**ttna – Titin a, Danio rerio [A5X6X5]**

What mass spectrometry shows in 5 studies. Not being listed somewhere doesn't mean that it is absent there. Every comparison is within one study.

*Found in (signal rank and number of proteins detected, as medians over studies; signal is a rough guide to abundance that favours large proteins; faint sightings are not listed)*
- larva	#2 of 1300 (1 study)
- heart ventricle	#10 of 440 (1 study)
- heart	#19 of 1200 (1 study)
- larval trunk	#69 of 5700 (1 study)

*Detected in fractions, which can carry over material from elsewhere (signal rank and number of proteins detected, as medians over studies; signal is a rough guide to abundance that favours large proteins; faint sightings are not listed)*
- skeletal muscle, mitochondria	#2 of 1100 (1 study)
- heart ventricle, half-decellularized extracellular matrix	#2 of 370 (1 study)
- heart ventricle, decellularized extracellular matrix	#2 of 360 (1 study)

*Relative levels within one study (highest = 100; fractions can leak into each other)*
- fractions of heart ventricle: decellularized extracellular matrix 100, half-decellularized extracellular matrix 81, whole 10

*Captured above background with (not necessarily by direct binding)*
- fully decellularized vs native whole ventricles [ventricles of adult zebrafish hearts]: 10-fold (n=3)
- half-decellularized vs native whole ventricles [ventricles of adult zebrafish hearts]: 8.7-fold (n=3)